tRNA methyltransferase 7b (TRM7b) in Arabidopsis thaliana [AT4G25730]

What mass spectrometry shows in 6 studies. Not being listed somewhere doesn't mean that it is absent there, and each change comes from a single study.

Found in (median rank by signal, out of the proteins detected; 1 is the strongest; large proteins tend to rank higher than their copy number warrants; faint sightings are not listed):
• root | #2900 of 4800 (1 study)
• seedling | #3600 of 6300 (2 studies, 2600 to 4500)
• seed | #4700 of 7800 (1 study)

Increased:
• imbibed (48 h) vs freshly harvested seeds, polysomal fraction — seeds of Arabidopsis thaliana accession Col-0 — 3-fold (n=3)
• proUBQ10::sfGFP-MfnG (OMY-producing) vs wild type — shoots of 14-day-old Arabidopsis thaliana seedlings grown on MS Gelzan plates — 2.6-fold (n=3)

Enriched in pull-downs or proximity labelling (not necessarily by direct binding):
• TurboID-ROP6 pull-down vs TurboID-YFP alone, both IAA-treated — streptavidin pull-downs from 7-day-old Arabidopsis thaliana seedlings expressing TurboID-Venus-ROP6 vs streptavidin pull-downs from 7-day-old Arabidopsis thaliana seedlings expressing TurboID-YFP — 5.1-fold (n=3)